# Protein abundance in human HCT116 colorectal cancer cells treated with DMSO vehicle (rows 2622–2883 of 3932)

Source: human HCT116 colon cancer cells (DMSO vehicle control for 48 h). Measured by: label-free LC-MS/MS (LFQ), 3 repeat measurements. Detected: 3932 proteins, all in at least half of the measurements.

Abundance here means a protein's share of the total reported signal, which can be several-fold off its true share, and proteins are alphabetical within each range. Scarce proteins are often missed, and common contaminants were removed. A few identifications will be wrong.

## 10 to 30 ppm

| gene | name |
| --- | --- |
| AAMP | Angio-associated migratory cell protein |
| ACADS | Short-chain specific acyl-CoA dehydrogenase, mitochondrial |
| AGO2 | Protein argonaute-2 |
| AIFM2 | Ferroptosis suppressor protein 1 |
| ALDH16A1 | Aldehyde dehydrogenase family 16 member A1 |
| ALDH5A1 | Succinate-semialdehyde dehydrogenase, mitochondrial |
| ALG1 | Chitobiosyldiphosphodolichol beta-mannosyltransferase |
| ANKFY1 | Rabankyrin-5 |
| AP1M1 | AP-1 complex subunit mu-1 |
| ARFGAP1 | ADP-ribosylation factor GTPase-activating protein 1 |
| ARHGAP29 | Rho GTPase-activating protein 29 |
| ARHGEF2 | Rho guanine nucleotide exchange factor 2 |
| ARL2 | ADP-ribosylation factor-like protein 2 |
| ARRB1 | Beta-arrestin-1 |
| ASAH1 | Acid ceramidase |
| ASH2L | Set1/Ash2 histone methyltransferase complex subunit ASH2 |
| ATG16L1 | Autophagy-related protein 16-1 |
| ATP2C1 | Calcium-transporting ATPase type 2C member 1 |
| BAG5 | BAG family molecular chaperone regulator 5 |
| BAX | Apoptosis regulator BAX |
| BDH1 | D-beta-hydroxybutyrate dehydrogenase, mitochondrial |
| BIRC6 | Dual E2 ubiquitin-conjugating enzyme/E3 ubiquitin-protein ligase BIRC6 |
| BRAT1 | Integrator complex assembly factor BRAT1 |
| BRD4 | Bromodomain-containing protein 4 |
| BROX | BRO1 domain-containing protein BROX |
| C19orf53 | Leydig cell tumor 10 kDa protein homolog |
| CARMIL1 | F-actin-uncapping protein LRRC16A |
| CASP6 | Caspase-6 |
| CBX8 | Chromobox protein homolog 8 |
| CCDC12 | Coiled-coil domain-containing protein 12 |
| CCDC50 | Coiled-coil domain-containing protein 50 |
| CCDC51 | Mitochondrial potassium channel |
| CCNT1 | Cyclin-T1 |
| CCS | Copper chaperone for superoxide dismutase |
| CD99 | CD99 antigen |
| CDC40 | Pre-mRNA-processing factor 17 |
| CENPV | Centromere protein V |
| CEP170 | Centrosomal protein of 170 kDa |
| CETN2 | Centrin-2 |
| CHD1 | Chromodomain-helicase-DNA-binding protein 1 |
| CHMP2A | Charged multivesicular body protein 2a |
| CHP1 | Calcineurin B homologous protein 1 |
| CHUK | Inhibitor of nuclear factor kappa-B kinase subunit alpha |
| CIP2A | Protein CIP2A |
| CLDN4 | Claudin-4 |
| COA3 | Cytochrome c oxidase assembly factor 3 homolog, mitochondrial |
| COA6 | Cytochrome c oxidase assembly factor 6 homolog |
| COASY | Bifunctional coenzyme A synthase |
| COL6A1 | Collagen alpha-1(VI) chain |
| COMMD8 | COMM domain-containing protein 8 |
| COX15 | Heme A synthase COX15 |
| COX7A2L | Cytochrome c oxidase subunit 7A2-like, mitochondrial |
| CPSF4 | Cleavage and polyadenylation specificity factor subunit 4 |
| CRLF3 | Cytokine receptor-like factor 3 |
| CTSC | Dipeptidyl peptidase 1 |
| CTU1 | Cytoplasmic tRNA 2-thiolation protein 1 |
| CTU2 | Cytoplasmic tRNA 2-thiolation protein 2 |
| CUX1 | Protein CASP |
| CWC27 | Spliceosome-associated protein CWC27 homolog |
| CYP51A1 | Lanosterol 14-alpha demethylase |
| DARS2 | Aspartate--tRNA ligase, mitochondrial |
| DCK | Deoxycytidine kinase |
| DCP1A | mRNA-decapping enzyme 1A |
| DCTD | Deoxycytidylate deaminase |
| DCTN4 | Dynactin subunit 4 |
| DDI2 | Protein DDI1 homolog 2 |
| DDX31 | ATP-dependent DNA helicase DDX31 |
| DHX37 | Probable ATP-dependent RNA helicase DHX37 |
| DNAJB6/DNAJB3 | DnaJ homolog subfamily B member 6 |
| DNAJC10 | DnaJ homolog subfamily C member 10 |
| DUSP3 | Dual specificity protein phosphatase 3 |
| EIF2B4 | Translation initiation factor eIF2B subunit delta |
| EMC2 | ER membrane protein complex subunit 2 |
| EMC8 | ER membrane protein complex subunit 8 |
| ENDOD1 | Endonuclease domain-containing 1 protein |
| ERC1 | ELKS/Rab6-interacting/CAST family member 1 |
| FAHD1 | Oxaloacetate tautomerase FAHD1, mitochondrial |
| FDX1 | Adrenodoxin, mitochondrial |
| FKBP9 | Peptidyl-prolyl cis-trans isomerase FKBP9 |
| FLOT1 | Flotillin-1 |
| FLOT2 | Flotillin-2 |
| FMR1 | Fragile X messenger ribonucleoprotein 1 |
| FN3KRP | Ketosamine-3-kinase |
| FRG1 | Protein FRG1 |
| FTH1 | Ferritin heavy chain |
| FUCA2 | Plasma alpha-L-fucosidase |
| FXN | Frataxin, mitochondrial |
| GABPA | GA-binding protein alpha chain |
| GADD45GIP1 | Large ribosomal subunit protein mL64 |
| GALNT1 | Polypeptide N-acetylgalactosaminyltransferase 1 |
| GALNT2 | Polypeptide N-acetylgalactosaminyltransferase 2 |
| GATAD2B | Transcriptional repressor p66-beta |
| GBA1 | Lysosomal acid glucosylceramidase |
| GCA | Grancalcin |
| GET4 | Golgi to ER traffic protein 4 homolog |
| GGA1 | ADP-ribosylation factor-binding protein GGA1 |
| GINS3 | DNA replication complex GINS protein PSF3 |
| GLB1 | Beta-galactosidase |
| GNE | Bifunctional UDP-N-acetylglucosamine 2-epimerase/N-acetylmannosamine kinase |
| GRIPAP1 | GRIP1-associated protein 1 |
| GTF2E1 | General transcription factor IIE subunit 1 |
| GTPBP1 | GTP-binding protein 1 |
| HARS2 | Histidine--tRNA ligase, mitochondrial |
| HDDC2 | 5'-deoxynucleotidase HDDC2 |
| HEBP2 | Heme-binding protein 2 |
| HOOK1 | Protein Hook homolog 1 |
| HPF1 | Histone PARylation factor 1 |
| HSDL1 | Inactive hydroxysteroid dehydrogenase-like protein 1 |
| HTATIP2 | Protein HTATIP2 |
| HTRA2 | Serine protease HTRA2, mitochondrial |
| IER3IP1 | Immediate early response 3-interacting protein 1 |
| IFI30 | Gamma-interferon-inducible lysosomal thiol reductase |
| IFIT5 | Interferon-induced protein with tetratricopeptide repeats 5 |
| INTS1 | Integrator complex subunit 1 |
| INTS2 | Integrator complex subunit 2 |
| IPO8 | Importin-8 |
| ISOC2 | Isochorismatase domain-containing protein 2 |
| JAGN1 | Protein jagunal homolog 1 |
| JMJD6 | Bifunctional arginine demethylase and lysyl-hydroxylase JMJD6 |
| KCMF1 | E3 ubiquitin-protein ligase KCMF1 |
| KGD4 | Alpha-ketoglutarate dehydrogenase component 4 |
| KNL1 | Outer kinetochore KNL1 complex subunit KNL1 |
| L3MBTL3 | Lethal(3)malignant brain tumor-like protein 3 |
| LEO1 | RNA polymerase-associated protein LEO1 |
| LRRC40 | Leucine-rich repeat-containing protein 40 |
| LRWD1 | Leucine-rich repeat and WD repeat-containing protein 1 |
| LSM1 | U6 snRNA-associated Sm-like protein LSm1 |
| LSS | Lanosterol synthase |
| MAP7 | Ensconsin |
| MECR | Enoyl-[acyl-carrier-protein] reductase, mitochondrial |
| MGME1 | Mitochondrial genome maintenance exonuclease 1 |
| MGST3 | Glutathione S-transferase 3, mitochondrial |
| MIA3 | Transport and Golgi organization protein 1 homolog |
| MMUT | Methylmalonyl-CoA mutase, mitochondrial |
| MOB4 | MOB-like protein phocein |
| MPRIP | Myosin phosphatase Rho-interacting protein |
| MRI1 | Methylthioribose-1-phosphate isomerase |
| MRPL20 | Large ribosomal subunit protein bL20m |
| MRPL27 | Large ribosomal subunit protein bL27m |
| MRPL54 | Large ribosomal subunit protein mL54 |
| MRPL9 | Large ribosomal subunit protein bL9m |
| MRPS10 | Small ribosomal subunit protein uS10m |
| MRPS12 | Small ribosomal subunit protein uS12m |
| MRPS14 | Small ribosomal subunit protein uS14m |
| MTPAP | Poly(A) RNA polymerase, mitochondrial |
| MTX1 | Metaxin-1 |
| NCAPD3 | Condensin-2 complex subunit D3 |
| NDUFA11 | NADH dehydrogenase [ubiquinone] 1 alpha subcomplex subunit 11 |
| NDUFA2 | NADH dehydrogenase [ubiquinone] 1 alpha subcomplex subunit 2 |
| NDUFB8 | NADH dehydrogenase [ubiquinone] 1 beta subcomplex subunit 8, mitochondrial |
| NFS1 | Cysteine desulfurase |
| NSA2 | Ribosome biogenesis protein NSA2 homolog |
| NT5DC2 | 5'-nucleotidase domain-containing protein 2 |
| NUDT1 | Oxidized purine nucleoside triphosphate hydrolase |
| NUSAP1 | Nucleolar and spindle-associated protein 1 |
| OSBPL3 | Oxysterol-binding protein-related protein 3 |
| OSTF1 | Osteoclast-stimulating factor 1 |
| PAK1IP1 | p21-activated protein kinase-interacting protein 1 |
| PARP4 | Protein mono-ADP-ribosyltransferase PARP4 |
| PCID2 | PCI domain-containing protein 2 |
| PEF1 | Peflin |
| PEX14 | Peroxisomal membrane protein PEX14 |
| PITHD1 | PITH domain-containing protein 1 |
| PMVK | Phosphomevalonate kinase |
| PNKP | Bifunctional polynucleotide phosphatase/kinase |
| POLR2D | DNA-directed RNA polymerase II subunit RPB4 |
| POLR2L | DNA-directed RNA polymerases I, II, and III subunit RPABC5 |
| PPAN | Suppressor of SWI4 1 homolog |
| PPIG | Peptidyl-prolyl cis-trans isomerase G |
| PPIL3 | Peptidyl-prolyl cis-trans isomerase-like 3 |
| PPP1CC | Serine/threonine-protein phosphatase PP1-gamma catalytic subunit |
| PPP1R10 | Serine/threonine-protein phosphatase 1 regulatory subunit 10 |
| PPP1R13L | RelA-associated inhibitor |
| PPP1R14B | Protein phosphatase 1 regulatory subunit 14B |
| PPP6R1 | Serine/threonine-protein phosphatase 6 regulatory subunit 1 |
| PPP6R2 | Serine/threonine-protein phosphatase 6 regulatory subunit 2 |
| PREB | Guanine nucleotide-exchange factor SEC12 |
| PRIM1 | DNA primase small subunit |
| PRIM2 | DNA primase large subunit |
| PRKAA1 | 5'-AMP-activated protein kinase catalytic subunit alpha-1 |
| PROCR | Endothelial protein C receptor |
| PRPF38A | Pre-mRNA-splicing factor 38A |
| PTP4A2 | Protein tyrosine phosphatase type IVA 2 |
| PTRHD1 | Putative peptidyl-tRNA hydrolase PTRHD1 |
| PYCR3 | Pyrroline-5-carboxylate reductase 3 |
| RAB5A | Ras-related protein Rab-5A |
| RAC2 | Ras-related C3 botulinum toxin substrate 2 |
| RBBP5 | Retinoblastoma-binding protein 5 |
| RBBP6 | E3 ubiquitin-protein ligase RBBP6 |
| RBM34 | RNA-binding protein 34 |
| RCOR1 | REST corepressor 1 |
| RER1 | Protein RER1 |
| RNF114 | E3 ubiquitin-protein ligase RNF114 |
| RNF126 | E3 ubiquitin-protein ligase RNF126 |
| RPUSD2 | Pseudouridylate synthase RPUSD2 |
| RRP7A | Ribosomal RNA-processing protein 7 homolog A |
| RSF1 | Remodeling and spacing factor 1 |
| RSRC2 | Arginine/serine-rich coiled-coil protein 2 |
| RTF1 | RNA polymerase-associated protein RTF1 homolog |
| RUFY1 | RUN and FYVE domain-containing protein 1 |
| SCAMP2 | Secretory carrier-associated membrane protein 2 |
| SCO1 | Protein SCO1 homolog, mitochondrial |
| SCYL2 | SCY1-like protein 2 |
| SDCBP | Syntenin-1 |
| SDHC | Succinate dehydrogenase cytochrome b560 subunit, mitochondrial |
| SDHD | Succinate dehydrogenase [ubiquinone] cytochrome b small subunit, mitochondrial |
| SDSL | Serine dehydratase-like |
| SEC62 | Translocation protein SEC62 |
| SETD3 | Actin-histidine N-methyltransferase |
| SLC27A4 | Long-chain fatty acid transport protein 4 |
| SLC7A1 | High affinity cationic amino acid transporter 1 |
| SMAD2/SMAD3 | Mothers against decapentaplegic homolog 2 |
| SMAD4 | Mothers against decapentaplegic homolog 4 |
| SNX12 | Sorting nexin-12 |
| SPC24 | Kinetochore protein Spc24 |
| SPCS3 | Signal peptidase complex subunit 3 |
| SRA1 | Steroid receptor RNA activator 1 |
| STAMBP | STAM-binding protein |
| STK26 | Serine/threonine-protein kinase 26 |
| STRN | Striatin |
| STX10 | Syntaxin-10 |
| SUPV3L1 | ATP-dependent RNA helicase SUPV3L1, mitochondrial |
| SWAP70 | Switch-associated protein 70 |
| SYPL1 | Synaptophysin-like protein 1 |
| TAP1 | Antigen peptide transporter 1 |
| TFCP2 | Alpha-globin transcription factor CP2 |
| TIMELESS | Protein timeless homolog |
| TIMM8A | Mitochondrial import inner membrane translocase subunit Tim8 A |
| TIMM9 | Mitochondrial import inner membrane translocase subunit Tim9 |
| TMED4 | Transmembrane emp24 domain-containing protein 4 |
| TMED5 | Transmembrane emp24 domain-containing protein 5 |
| TMEM214 | Transmembrane protein 214 |
| TMEM263 | Transmembrane protein 263 |
| TMEM70 | Transmembrane protein 70, mitochondrial |
| TMEM87A | Transmembrane protein 87A |
| TOLLIP | Toll-interacting protein |
| TPBG | Trophoblast glycoprotein |
| TPMT | Thiopurine S-methyltransferase |
| TRIM32 | E3 ubiquitin-protein ligase TRIM32 |
| TSC22D1 | TSC22 domain family protein 1 |
| TTC19 | Tetratricopeptide repeat protein 19, mitochondrial |
| TUBGCP3 | Gamma-tubulin complex component 3 |
| UBE2E2 | Ubiquitin-conjugating enzyme E2 E2 |
| UBE4A | Ubiquitin conjugation factor E4 A |
| UBL4A | Ubiquitin-like protein 4A |
| UBQLN4 | Ubiquilin-4 |
| UBXN4 | UBX domain-containing protein 4 |
| URB1 | Nucleolar pre-ribosomal-associated protein 1 |
| VCPIP1 | Deubiquitinating protein VCPIP1 |
| VMP1 | Vacuole membrane protein 1 |
| VPS25 | Vacuolar protein-sorting-associated protein 25 |
| VPS37B | Vacuolar protein sorting-associated protein 37B |
| VSNL1 | Visinin-like protein 1 |
| VTI1A | Vesicle transport through interaction with t-SNAREs homolog 1A |
| WDR26 | WD repeat-containing protein 26 |
| XAB2 | Pre-mRNA-splicing factor SYF1 |
| XPO4 | Exportin-4 |
| XPO6 | Exportin-6 |
| ZFP91 | E3 ubiquitin-protein ligase ZFP91 |
| ZFPL1 | Zinc finger protein-like 1 |
| ZNF185 | Zinc finger protein 185 |
| ZW10 | Centromere/kinetochore protein zw10 homolog |